Homo sapiens SCARA5 – Scavenger receptor class A member 5

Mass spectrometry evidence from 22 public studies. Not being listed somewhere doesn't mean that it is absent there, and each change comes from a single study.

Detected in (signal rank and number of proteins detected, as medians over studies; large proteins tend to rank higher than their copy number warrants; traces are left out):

meningioma | rank 720 of 2100 (1 study)
synovial membrane | rank 1700 of 7000 (1 study)
temporal artery | rank 1400 of 4200 (1 study)
thoracic aorta | rank 2100 of 6800 (1 study)
decidua | rank 1200 of 1900 (1 study)
mitral valve | rank 1700 of 3000 (1 study)
BT12 cells | rank 1600 of 2400 (1 study)
interventricular septum | rank 2400 of 5400 (1 study)
occipital artery | rank 2800 of 4200 (1 study)
skin | rank 3200 of 5200 (3 studies, 1900 to 3700)
breast | rank 4400 of 7300 (1 study)
enteroids | rank 4300 of 6300 (1 study)

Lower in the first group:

influenza A virus infection (18 h) vs mock — human A549 cells — quantified only in mock (n=3)
triple-negative breast tumor vs matched adjacent non-tumor tissue — surgically resected breast tissue from patients with triple-negative breast cancer — 5.7-fold (n=9)
colon tumour vs non-tumour mucosa — extracellular vesicles isolated from the interstitium of human colon tissue — 13-fold (n=10)
squamous cell carcinoma vs adenocarcinoma — early-stage non-small cell lung cancer tumours — 1.6-fold (n=32)
large cell carcinoma vs adenocarcinoma — early-stage non-small cell lung cancer tumours — 2.1-fold (n=22)
2 days after wounding vs 1 day after wounding — full-thickness skin biopsies from leg wounds of healthy older adults — 1.5-fold (n=14)
TBXT-inhibiting DARPin D4 vs control DARPin E3_5, both with non-targeting sgRNA — human UM-Chor1 chordoma cells expressing Cas9 — quantified only in control (n=3)
TBXT-inhibiting DARPin D4 vs control DARPin E3_5, both with IGFBP3 knockout — human UM-Chor1 chordoma cells expressing Cas9 — quantified only in IGFBP3 KO (n=3)
reconditioning with whole blood vs decellularized — tissue-engineered human veins — 1.4-fold (n=15)

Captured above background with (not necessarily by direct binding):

3xFLAG-AMBRA1 pull-down vs 3xFLAG alone — anti-FLAG pull-downs from human BT-12 atypical teratoid rhabdoid tumor cells — 2.1-fold (n=5)

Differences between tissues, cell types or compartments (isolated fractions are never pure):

subacromial bursa vs supraspinatus tendon — Homo sapiens — 2-fold higher (n=7)

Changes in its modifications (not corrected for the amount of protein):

K31 ubiquitylation (GlyGly on lysine) (Q6ZMJ2): atrial fibrillation vs sinus rhythm — left atrial appendage tissue of patients undergoing cardiac valve surgery — 1.6-fold higher (n=3)